# LIM domain and actin binding 1 (LIMA1), Gallus gallus [A0A3Q3B025]

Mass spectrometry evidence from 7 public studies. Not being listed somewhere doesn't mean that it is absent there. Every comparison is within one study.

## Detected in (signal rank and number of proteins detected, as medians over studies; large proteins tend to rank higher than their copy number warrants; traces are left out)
• bursa of Fabricius (Gallus gallus with Reticuloendotheliosis virus)	no. 210 of 5600 (1 study)
• chondrogenic micromass culture	no. 220 of 5900 (1 study)
• embryonic fibroblasts	no. 190 of 2300 (1 study)
• midbrain	no. 1500 of 5800 (1 study)
• liver	no. 2000 of 5300 (1 study)
• brain	no. 2500 of 6300 (1 study)

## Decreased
• day 15 vs day 1 of chondrogenic culture [chondrogenic micromass cultures from chicken embryonic limb bud chondroprogenitor cells]: 2.7-fold (n=3)
• day 6 vs day 1 of chondrogenic culture [chondrogenic micromass cultures from chicken embryonic limb bud chondroprogenitor cells]: 3.4-fold (n=3)

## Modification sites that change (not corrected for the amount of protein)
• S154 phosphorylation (A0A1D5PTF4): diapause (cold storage at 16 °C for about a week) vs fresh [chicken embryos (blastoderm)]: 1.3-fold lower (n=3)
• S223 phosphorylation (A0A1D5PTF4): 4 h incubation at 37.8 °C vs diapause [chicken embryos (blastoderm)]: 1.4-fold higher (n=3)
• S242 phosphorylation (A0A1D5PTF4): cold storage at 16 °C for 1 day vs fresh [chicken embryos (blastoderm)]: 1.8-fold higher (n=3)